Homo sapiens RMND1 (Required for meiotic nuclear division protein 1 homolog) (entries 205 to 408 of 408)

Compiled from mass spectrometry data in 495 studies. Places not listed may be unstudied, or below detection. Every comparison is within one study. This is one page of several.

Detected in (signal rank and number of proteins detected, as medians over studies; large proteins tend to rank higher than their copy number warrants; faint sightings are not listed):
293T cells (Homo sapiens with Severe acute respiratory syndrome coronavirus 2) | rank 4100 of 7600 (1 study)
endothelial colony forming cells | rank 4300 of 8300 (1 study)
liver endothelial cells | rank 4400 of 8400 (1 study)
SK-MEL-28 cells | rank 5000 of 11000 (1 study)
brain endothelial cells | rank 4400 of 8500 (1 study)
Mono-Mac-6 cells | rank 3700 of 6000 (1 study)
HT-29 cells | rank 4600 of 9100 (3 studies, 1700 to 5200)
breast | rank 4100 of 7300 (1 study)
kidney endothelial cells | rank 4400 of 8500 (1 study)
iPSC-derived myoblasts | rank 3600 of 5700 (1 study)
OV81.2 cells | rank 4100 of 7200 (1 study)
right atrium | rank 3500 of 5300 (1 study)
SW1463 cells | rank 4500 of 8600 (1 study)
Jurkat cells | rank 4100 of 7100 (6 studies, 3700 to 5500)
HAP1 cells | rank 4100 of 7100 (10 studies, middle half 2900 to 4600)
renal proximal tubular epithelial cells (Homo sapiens with BK polyomavirus) | rank 4200 of 7500 (1 study)
renal proximal tubular epithelial cells | rank 4200 of 7500 (1 study)
peripheral blood AML blasts | rank 3600 of 5500 (1 study)
craniopharyngioma | rank 3500 of 5300 (1 study)
pericytes | rank 4000 of 6500 (1 study)
jejunal mucosa | rank 3900 of 6400 (1 study)
enteroids | rank 3900 of 6300 (1 study)
skeletal muscle | rank 3500 of 5100 (1 study)
embryoid bodies | rank 4800 of 9500 (1 study)
AML cells | rank 3800 of 6000 (3 studies, 2300 to 4000)
glioma stem cells | rank 4600 of 8500 (2 studies, 3900 to 5200)
MCF10A cells | rank 4200 of 7300 (4 studies, 3100 to 4900)
lung endothelial cells | rank 4600 of 8500 (1 study)
foreskin fibroblasts | rank 4700 of 9000 (1 study)
neural progenitor cells | rank 4300 of 7500 (2 studies, 4000 to 4600)
HaCaT cells | rank 4600 of 8400 (3 studies, 4400 to 5400)
U937 cells | rank 4200 of 6800 (2 studies, 4100 to 4300)
induced pluripotent stem cells | rank 4400 of 7900 (8 studies, middle half 4000 to 5100)
SNU-C5 cells (Homo sapiens with Escherichia coli) | rank 4800 of 9100 (1 study)
A375R cells | rank 3800 of 5600 (1 study)
heart left ventricle | rank 4200 of 6800 (2 studies, 3400 to 4900)
SNU-423 cells | rank 4100 of 6600 (1 study)
peripheral blood leukemia cells | rank 3800 of 5500 (1 study)
HMC3 cells | rank 4600 of 8100 (2 studies, 3900 to 5200)
mesenchymal stem cells | rank 4000 of 6300 (1 study)
SW480 cells | rank 4500 of 7900 (5 studies, 4000 to 4700)
retinal pigment epithelium | rank 4300 of 7100 (1 study)
MDA-MB-468 cells | rank 4200 of 6700 (3 studies, 3500 to 6000)
SUM159PT cells | rank 3800 of 5600 (3 studies, 3700 to 3900)
PSN1 cells | rank 4900 of 8900 (1 study)
SNU-C5 cells | rank 4600 of 8000 (1 study)
MDA-MB-231-LM2 cells | rank 3900 of 5600 (1 study)
Hep3B2.1-7 cells | rank 4200 of 6600 (1 study)
SKOV3-IP1 cells | rank 4100 of 6300 (1 study)
A549 cells (Homo sapiens with Influenza A virus) | rank 4900 of 8800 (2 studies, 4000 to 5700)
skin organoid epidermis | rank 4400 of 7100 (1 study)
UT-7 cells | rank 4000 of 5900 (1 study)
Merkel cell carcinoma xenograft tumor (Homo sapiens with Mus musculus) | rank 5400 of 11000 (1 study)
pericytes (Homo sapiens with Human immunodeficiency virus 1 with Severe acute respiratory syndrome coronavirus 2) | rank 4200 of 6500 (1 study)
cholangiocytes | rank 4500 of 7500 (1 study)
KYSE-270 cells | rank 4800 of 8300 (1 study)
Calu-3 cells | rank 4500 of 7400 (2 studies, 3900 to 5200)
blastocyst | rank 4000 of 5800 (1 study)
urothelial cells (Homo sapiens with BK polyomavirus) | rank 4600 of 7500 (1 study)
U1 cells (Homo sapiens with Human immunodeficiency virus 1) | rank 4300 of 6400 (1 study)
Ishikawa cells | rank 4400 of 6800 (1 study)
jejunal enteroids | rank 4400 of 6700 (1 study)
mesangial cells | rank 4400 of 6800 (1 study)
iPSC-derived retinal pigment epithelium | rank 4600 of 7600 (1 study)
pericytes (Homo sapiens with Severe acute respiratory syndrome coronavirus 2) | rank 4300 of 6500 (1 study)
hTERT RPE-1 cells | rank 4500 of 7100 (1 study)
urothelial cells | rank 4700 of 7500 (1 study)
WM239A cells | rank 4600 of 7200 (1 study)
pancreatic islets | rank 4500 of 6900 (1 study)
HaCaT cells (Homo sapiens with Human alphaherpesvirus 1) | rank 4400 of 6600 (1 study)
PC-3 cells | rank 4800 of 7500 (3 studies, 3600 to 5200)
pancreatic tumor | rank 4800 of 7600 (1 study)
H460 cells | rank 4500 of 6500 (1 study)
iPSC-derived cardiac cells | rank 4600 of 6800 (1 study)
glioblastoma cells | rank 4700 of 7200 (3 studies, 4200 to 4900)
fibroblasts (Homo sapiens with human cytomegalovirus) | rank 4500 of 6600 (1 study)
organotypic epidermis | rank 4600 of 6700 (1 study)
MDA-MB-231 cells | rank 4800 of 7500 (4 studies, 3700 to 5400)
KBM-7 cells | rank 4900 of 7500 (1 study)
PANC-1 cells | rank 4900 of 7500 (2 studies, 4300 to 5500)
Calu-3 cells (Homo sapiens with Severe acute respiratory syndrome coronavirus 2) | rank 4900 of 7400 (3 studies, 4000 to 5100)
1321N1 cells | rank 6000 of 11000 (1 study)
SW1990 cells | rank 4800 of 7000 (1 study)
TT cells | rank 5200 of 8100 (1 study)
iPSC-derived astrocytes (Homo sapiens with JC polyomavirus) | rank 5000 of 7600 (1 study)
JJN-3 cells | rank 5300 of 8400 (1 study)
lung | rank 5900 of 9800 (2 studies, 5000 to 6900)
mobilized peripheral blood CD34+ cells | rank 5500 of 8300 (1 study)
RC-K8 cells | rank 5300 of 7800 (1 study)
BT-20 cells | rank 5400 of 8100 (1 study)
lentoid bodies | rank 5700 of 8700 (1 study)
MEL202 R625G-DEG cells | rank 5500 of 7900 (1 study)
NCI-H929 cells | rank 5700 of 8500 (1 study)
SEM cells | rank 5600 of 8100 (1 study)
LP-1 cells | rank 5700 of 8100 (1 study)

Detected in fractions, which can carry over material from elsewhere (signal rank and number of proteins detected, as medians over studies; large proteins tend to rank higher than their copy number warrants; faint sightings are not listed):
HCT116 cells, mitochondria | rank 450 of 2700 (1 study)
MCF7 cells, membrane and organelle fraction | rank 440 of 1800 (1 study)
HEK293 cells, mitochondria | rank 730 of 4400 (2 studies, 390 to 1100)
SH-SY5Y cells, mitochondria | rank 640 of 3000 (1 study)
HEK293T cells, mitochondria | rank 800 of 2800 (2 studies, 740 to 850)
neuroblastoma xenograft, plasma membrane | rank 1000 of 4500 (1 study)
U2OS cells, mitochondrial membranes | rank 1000 of 3600 (1 study)

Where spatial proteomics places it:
mitochondrion | U2OS cells, NCI-H1568 cells, NCI-H1975 cells, NCI-H2009 cells, NCI-H727 cells, Flp-In 293 cells, MRC-5 cells, liver, HEK293 cells, A549 cells
mitochondrial membrane | HCC827 cells, MCF7 cells, NCI-H322 cells, U251 cells

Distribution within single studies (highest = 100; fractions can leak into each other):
MCF7 cells 100, LCC2 cells 90, BT-549 cells 52, SK-BR-3 cells 41, down to HCC1937 cells 25
MCF7 cells 100, T47D cells 95, HCC1419 cells 47, HCC1143 cells 43, down to BT-20 cells 32
BT-549 cells 100, HCC2157 cells 87, HCC1599 cells 72, MDA-MB-231 cells 68, down to SUM185PE cells 45
hepatocytes 100, Kupffer cells 26, hepatic stellate cells 5, liver sinusoidal endothelial cells 3
Kasumi-10 cells 100, MN-60 cells 97, ALL-PO cells 95, ALL-SIL cells 73, down to COG-LL-319h cells 39
SU.86.86 cells 100, KYSE-270 cells 60, TT cells 44, COR-L24 cells 24
adipocytes 100, white adipose tissue 66, stromal vascular fraction 41
HepG2 cells 100, SNU-182 cells 61, PLC/PRF/5 cells 51, HuH-1 cells 33, down to HLE cells 10
MCF7 cells 100, HepG2 cells 77, LNCaP cells 53, U2OS cells 48, down to A549 cells 4
astrocytes 100, GIN8 cells 78, GIN28 cells 63, GIN31 cells 36
fractions of MDA-MB-231 cells: motile vesicles 100, blebbisomes 81, small extracellular vesicles 56, large extracellular vesicles 44

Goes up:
human CHLA-25 Ewing sarcoma cells with doxycycline-inducible EWSR1-ERG shRNA; doxycycline-induced EWSR1-ERG knockdown vs untreated: 1.6× (n=3)
10-week cortical organoids differentiated from human induced pluripotent stem cells vs human induced pluripotent stem cells (UCLiOO017-A-1 line); cortical organoids (BrainPhys medium) vs undifferentiated iPSCs: 3.1× (n=3)
adipocytes differentiated in culture from stromal vascular fraction cells of human subcutaneous adipose tissue; rosiglitazone vs solvent control: 2.7× (n=7)
human H9 embryonic stem cells grown on Matrigel after passage on mouse feeder fibroblasts; DAP5 shRNA knockdown vs non-targeting shRNA: 1.7× (n=4)
patient-derived GNS166 glioma stem cells cultured as adherent neural stem cell cultures; 5 µM FRB44 vs untreated: 2.1× (n=4)
patient-derived GNS166 glioma stem cells cultured as adherent neural stem cell cultures; 5 µM FRB56 vs untreated: 2.1× (n=4)
human HEK293 wild-type cells; hypoxia (1% O2, 1 week) vs normoxia (21% O2): 2.4× (n=3)
human Hep3B hepatoma cells with endogenous PNPLA3 (HiBiT-tagged); PNPLA3-I148M vs wild-type PNPLA3: 1.4× (n=8)
human HFF-1 foreskin fibroblasts; HCMV infection (48 h) vs mock, in ZAP knockout cells: 1.7× (n=4)
human HMC3 microglial cells; narciclasine (24 h) vs DMSO: 1.7× (n=3)
human HMC3 microglial cells; Torin2 (24 h) vs DMSO: 1.8× (n=3)
induced hepatocytes differentiated from human iPSCs in culture vs human induced pluripotent stem cells; induced hepatocytes vs iPSCs, both control: 2.5× (n=5)
human hiPSC-derived Ngn2-induced neurons vs human hiPSCs; Ngn2-induced neurons (18 days) vs hiPSCs: 7.4× (n=2)
H9 human embryonic stem cells differentiating into induced neurons by NGN2 induction; day 1 vs day 0 of neuronal differentiation: 1.4× (n=2)
H9 human embryonic stem cells differentiating into induced neurons by NGN2 induction; day 2 vs day 0 of neuronal differentiation: 1.7× (n=2)
H9 human embryonic stem cells differentiating into induced neurons by NGN2 induction; day 4 vs day 0 of neuronal differentiation: 1.7× (n=2)
H9 human embryonic stem cells differentiating into induced neurons by NGN2 induction; day 6 vs day 0 of neuronal differentiation: 1.7× (n=2); this study has 3 more such comparisons
human iPSC-derived NGN2-induced glial-free excitatory neurons (igNeurons) differentiated from iPSCs; 9 days of differentiation vs undifferentiated iPSCs: 4.3× (n=3)
human iPSC-derived NGN2-induced glial-free excitatory neurons (igNeurons) differentiated from iPSCs; day 40 neurons vs undifferentiated iPSCs: 7.7× (n=3)
human iPSC-derived cells carrying doxycycline-inducible NGN2, cultured feeder-free; day 7 of neuronal induction vs undifferentiated iPSCs: 2.1× (n=3)
human iPSC-derived cells carrying doxycycline-inducible NGN2, cultured feeder-free; day 14 of neuronal induction vs undifferentiated iPSCs: 2.6× (n=3)
human iPSC-derived cardiomyocytes; day 60 vs day 5 of maturation, wild type: quantified only in WT day 60 flat (n=3)
human KOLF2.1J iPSCs differentiated into neurons in culture; day 7 of neuronal differentiation vs undifferentiated iPSCs: 2.7× (n=5)
human KOLF2.1J iPSCs differentiated into neurons in culture; day 10 of neuronal differentiation vs undifferentiated iPSCs: 2.1× (n=5)
human KOLF2.1J iPSCs differentiated into neurons in culture; day 14 of neuronal differentiation vs undifferentiated iPSCs: 2.4× (n=5)
human KOLF2.1J iPSCs differentiated into neurons in culture; day 21 of neuronal differentiation vs undifferentiated iPSCs: 2.4× (n=5)
human KOLF2.1J iPSCs differentiated into neurons in culture; day 28 of neuronal differentiation vs undifferentiated iPSCs: 2.5× (n=5)
human Ff-I01 iPSCs differentiated into hepatocyte-like cells in 2D culture; day 4 of differentiation vs day 0 iPSCs: 1.6× (n=2)
human Ff-I01 iPSCs differentiated into hepatocyte-like cells in 2D culture; day 7 of differentiation vs day 0 iPSCs: 1.9× (n=3)
human Ff-I01 iPSCs differentiated into hepatocyte-like cells in 2D culture; day 9 of differentiation vs day 0 iPSCs: 2.2× (n=3)
human Ff-I01 iPSCs differentiated into hepatocyte-like cells in 2D culture; day 11 of differentiation vs day 0 iPSCs: 3.1× (n=3); this study has 3 more such comparisons
human K562 chronic myeloid leukemia cells and their imatinib-resistant derivative ImR; imatinib-resistant ImR vs parental K562, both drug-free: 1.8× (n=4)
immortalized human KM155C25 skeletal muscle satellite cells; differentiation day 2 (48 h) vs proliferating myoblasts (day -1): 1.3× (n=3)
immortalized human KM155C25 skeletal muscle satellite cells; differentiation day 3 (72 h) vs proliferating myoblasts (day -1): 1.4× (n=3)
immortalized human KM155C25 skeletal muscle satellite cells; differentiation day 4 (96 h) vs proliferating myoblasts (day -1): 1.5× (n=3)
fresh-frozen tumour tissue from patients with liver or bile duct cancers; hepatocellular carcinoma vs intrahepatic cholangiocarcinoma on normal liver: 3.1× (n=6)
human LNCaP cells; compound T (48 h) vs DMSO: 1.5× (n=3)
human LUHMES cells differentiated towards neurons in culture; day 15 of differentiation vs day 0, wild type: 2.4× (n=3)
human MCF7 breast cancer cells; long-term estrogen-deprived (LTED) vs parental, both serum-starved and unstimulated: 1.7× (n=3)
human MCF7 breast cancer cells; long-term estrogen-deprived (LTED) cells in their own estrogen-free medium vs parental cells in normal medium: 1.8× (n=3)
human MCF7 breast cancer cells; long-term estrogen deprivation vs parental regular medium: 1.9× (n=3)
human MDA-MB-231 breast cancer cells; palbociclib (7 days) vs DMSO, in serum-containing medium: 1.5× (n=2)
human MDA-MB-231 breast cancer cells; palbociclib (7 days) vs DMSO, serum-free medium for the last 24 h: 1.4× (n=3)
human PaTu-8902 pancreatic cancer cells; 500 nM brequinar (7 days) vs DMSO: 1.4× (n=3)
human PaTu-8902 pancreatic cancer cells; 5 uM brequinar (7 days) vs DMSO: 1.4× (n=3)
human RC-K8 lymphoma cell clones; ZNF217 knockout vs wild type: 1.5× (n=4)
human ReNcell neural stem cells differentiated into neurons; day 18 vs day 0 of neuronal induction, 3D culture: 1.4× (n=2)
human SH-SY5Y neuroblastoma cells; differentiation for 10 days vs undifferentiated, wild type: 2.2× (n=3)
human SU-DHL-6 diffuse large B cell lymphoma cells; DOT1L inhibitor plus EZH2 inhibitor vs DMSO: 1.8× (n=4)
human SW1222 colorectal cancer cells; hypoxia vs normoxia, both at pH 6.4: 1.6× (n=3)
human SW620 colorectal adenocarcinoma cells vs human SW480 colorectal adenocarcinoma cells; SW620 vs SW480 cells: 1.5× (n=3)
PMA-differentiated human THP-1 macrophages stimulated with LPS and IFNγ for 3 h; 2-bromopalmitate vs DMSO vehicle: 1.7× (n=3)
PMA-differentiated human THP-1 macrophages vs human THP-1 cells; PMA-differentiated M0 macrophages vs undifferentiated THP-1 monocytes: 2.1× (n=3)
human U-2 OS osteosarcoma cells; IFN-γ (24 h) vs untreated control at 24 h: 2.5× (n=3)
human U937 promonocytic cells; DON vs untreated: 1.3× (n=3)
human U937 promonocytic cells; DON plus prostratin vs untreated: 1.4× (n=3)
human UM-Chor1 chordoma cells expressing Cas9; TBXT-inhibiting DARPin D4 vs control DARPin E3_5, both with non-targeting sgRNA: 1.9× (n=3)
human UM-Chor1 chordoma cells expressing Cas9; TBXT-inhibiting DARPin D4 vs control DARPin E3_5, both with IGFBP3 knockout: 1.8× (n=3)

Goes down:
human 22Rv1 prostate cancer cells vs human RWPE-1 benign prostate epithelial cells; 22Rv1 prostate cancer cells vs benign RWPE-1 cells, both in MEM: 3.4× (n=3)
human acute myeloid leukaemia cells; TGS1 knockdown vs control shRNA: 1.6× (n=3)
human ASC/TERT1 adipose-derived mesenchymal stem cells carrying an empty vector; osteogenic induction for 14 days vs growth medium (day 0), mock control cells: 1.8× (n=3)
human HCT116 colorectal cancer cells; CSC-enriched spheroids in serum-free 3D culture vs adherent parental cells in serum-containing medium: quantified only in parental adherent (n=3)
human induced pluripotent stem cells 201B7 vs human dermal fibroblasts HDF1388 in culture; iPSC 201B7 vs parental dermal fibroblasts: 1.7× (n=3)
kidney organoids differentiated from human induced pluripotent stem cells; day 34 vs day 22 of differentiation: 2.3× (n=3)
membrane proteins from human lung adenocarcinoma cell lines; CL1-5 cell line vs CL1-0 cell line: 4.7× (n=3)
human MCF-7 breast cancer cells; FGF2 (24 h) vs control: 1.7× (n=3)
human PC3 prostate cancer cells vs human RWPE-1 benign prostate epithelial cells; PC3 prostate cancer cells vs benign RWPE-1 cells, both in MEM: 2.1× (n=3)
chromatin fraction of human U2OS cells; H2O2 (20 min) vs untreated: 1.5× (n=4)

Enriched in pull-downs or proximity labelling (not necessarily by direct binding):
anti-FLAG pull-downs from human BT-12 atypical teratoid rhabdoid tumor cells; 3xFLAG-AMBRA1 pull-down vs 3xFLAG alone, both with pevonedistat: 3.4× (n=5)
anti-FLAG pull-downs from human cells expressing FLAG-tagged constructs; RP11-433J24.5 microprotein pull-down vs FLAG control: 2.6× (n=3)
anti-FLAG pull-downs from human cultured cells; COX4-Flag pull-down vs COA7 knockout control: 86× (n=3)
anti-FLAG pull-downs from human HEK293 cells; FLAG-SFXN4 pull-down vs control pull-down: 15× (n=3)
anti-FLAG pull-downs from human HEK293 cells; COX4-FLAG pull-down vs untagged control: 160× (n=3)
anti-FLAG pull-downs of mitochondria from human HEK293 Flp-In T-REx cells; FLAG-TOM20 pull-down vs control pull-down: 18× (n=4)
anti-GFP pull-downs from human HEK293T cells transiently expressing split-Venus fragments; FAM134C homodimer pull-down vs Venus fragments alone: quantified only in FAM134C homodimer (n=3)
anti-FLAG pull-downs from mitochondria of human HEK293T cells; TOMM22-FLAG pull-down vs empty vector pull-down: 3.1× (n=4)
anti-His pull-downs from human HEK293T Flp-In T-REx cells after DSP cross-linking and digitonin lysis; AFG3L2-His pull-down vs cells without His-tagged bait: 6.7× (n=4)
anti-His pull-downs from human HEK293T Flp-In T-REx cells after DSP cross-linking and digitonin lysis; AFG3L2 E408Q-His pull-down vs cells without His-tagged bait: 7.1× (n=4)
streptavidin pull-downs from human cells with doxycycline-induced NRAS Q61R expression after 14 days of senescence induction; 673A-Ald probe pull-down vs DMSO no-probe control: 2.5× (n=4)

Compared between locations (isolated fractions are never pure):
Homo sapiens; primary adipocytes vs stromal vascular fraction: 2.3× higher (n=7)
extracellular vesicles isolated by density gradient from postmortem brain tissue of individuals with Alzheimer's disease; density fraction 7 (mitochondria-enriched EVs) vs fraction 4 (endo-lysosomal-enriched EVs): 8× higher (n=8)
Homo sapiens CD4+ T cells; membrane/organelle fraction vs cytosol, resting cells: 3.8× higher (n=3)
Homo sapiens; cultured fibroblasts vs cultured keratinocytes: 7.2× higher (n=5)
Homo sapiens; hepatic stellate cells vs hepatocytes: 9.4× lower (n=3)
Homo sapiens; HepG2 cells vs PH5CH hepatocytes: 6.5× higher (n=3)
Homo sapiens; liver sinusoidal endothelial cells vs hepatocytes: 24× lower (n=3)
extracellular vesicles from human MDA-MB-231 breast cancer cells; MoVes vs small EVs: 1.8× higher (n=3)
Homo sapiens; whole adipose tissue vs stromal vascular fraction: 1.6× higher (n=7)